Title: TG 18:1_36:4

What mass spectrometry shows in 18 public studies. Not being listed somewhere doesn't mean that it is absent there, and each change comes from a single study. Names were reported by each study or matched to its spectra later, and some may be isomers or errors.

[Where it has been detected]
  blood plasma (Homo sapiens) | 4 studies
  liver (Mus musculus) | 2 studies
  blood serum (Bos taurus) | 1 study
  blood serum (Homo sapiens) | 1 study
  adipose stem cells (Homo sapiens) | 1 study
  umbilical cord blood plasma (Homo sapiens) | 1 study
  MCF-7 cells (Homo sapiens) | 1 study
  T-47D cells (Homo sapiens) | 1 study
  feces (Homo sapiens) | 1 study
  A549 cells (Homo sapiens) | 1 study
  bone marrow-derived macrophages (Mus musculus) | 1 study
  liver tumor (Mus musculus) | 1 study
  blood plasma (Mus musculus) | 1 study
  white adipose tissue (Myotis lucifugus) | 1 study
  liver (Rattus norvegicus) | 1 study

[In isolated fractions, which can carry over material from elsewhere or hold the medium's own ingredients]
  SH-SY5Y cells, endolysosomes (Homo sapiens) | 1 study

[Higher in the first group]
  long-chain triglyceride ketogenic diet vs control diet — plasma of mice bearing A375 human melanoma xenografts — 2.4× (n=11)
  LCT-MCT ketogenic diet vs control diet — plasma of mice bearing A375 human melanoma xenografts — 2.2× (n=10)
  long-chain triglyceride ketogenic diet vs control diet — plasma of mice bearing WM3000 human melanoma xenografts — 2.9× (n=12)
  LCT-MCT ketogenic diet vs control diet — plasma of mice bearing WM3000 human melanoma xenografts — 3× (n=12); this study has 2 more such comparisons
  acetylated LDL preload vs untreated — bone marrow-derived macrophages from male C57BL/6J mice — 45× (n=4)
  TLR3 ligand (48 h) vs untreated — bone marrow-derived macrophages from male C57BL/6J mice — 18× (n=4)
  TLR4 ligand (48 h) vs untreated — bone marrow-derived macrophages from male C57BL/6J mice — 42× (n=4)
  TLR7 ligand (48 h) vs untreated — bone marrow-derived macrophages from male C57BL/6J mice — 2.1× (n=4); this study has 5 more such comparisons
  TLR3 ligand (24 h) vs untreated — bone marrow-derived macrophages differentiated in culture from C57BL/6J mice — 3.8× (n=4)
  TLR4 ligand (24 h) vs untreated — bone marrow-derived macrophages differentiated in culture from C57BL/6J mice — 2.9× (n=4)
  TLR2 ligand (48 h) vs untreated — bone marrow-derived macrophages differentiated in culture from C57BL/6J mice — 1.6× (n=4)
  TLR3 ligand (48 h) vs untreated — bone marrow-derived macrophages differentiated in culture from C57BL/6J mice — 18× (n=4); this study has 3 more such comparisons
  TLR4 ligand (48 h) vs untreated, TRIF knockout — bone marrow-derived macrophages from C57BL/6J mice — 3.8× (n=3)
  TLR2 ligand (48 h) vs untreated — bone marrow-derived macrophages from C57BL/6J mice — 2× (n=4)
  TLR3 ligand (48 h) vs untreated — bone marrow-derived macrophages from C57BL/6J mice — 23× (n=4)
  TLR4 ligand (48 h) vs untreated — bone marrow-derived macrophages from C57BL/6J mice — 15× (n=4)
  TLR7 ligand (48 h) vs untreated — bone marrow-derived macrophages from C57BL/6J mice — 7.1× (n=4); this study has 2 more such comparisons
  interferon-beta vs untreated — bone marrow-derived macrophages from C57BL/6J mice, wild-type — 1.6× (n=4)
  interferon-gamma vs untreated — bone marrow-derived macrophages from C57BL/6J mice, wild-type — 2.1× (n=4)
  TLR3 ligand vs untreated — bone marrow-derived macrophages from C57BL/6J mice, wild-type — 8.7× (n=4)
  TLR4 ligand vs untreated — bone marrow-derived macrophages from C57BL/6J mice, wild-type — 3.7× (n=4); this study has 3 more such comparisons
  high fat diet vs control diet, both PBS injected — liver of adult male C57BL/6N mice — 3.5× (n=4)
  giredestrant (7 days) vs DMSO — human MCF-7 breast cancer cells — 2.2× (n=4)
  giredestrant (1 nM, 7 days) vs DMSO — human MCF-7 breast cancer cells — 1.9× (n=4)
  palbociclib (200 nM, 7 days) vs DMSO — human MCF-7 breast cancer cells — 1.6× (n=4)
  giredestrant plus palbociclib (7 days) vs DMSO — human MCF-7 breast cancer cells — 4.8× (n=4)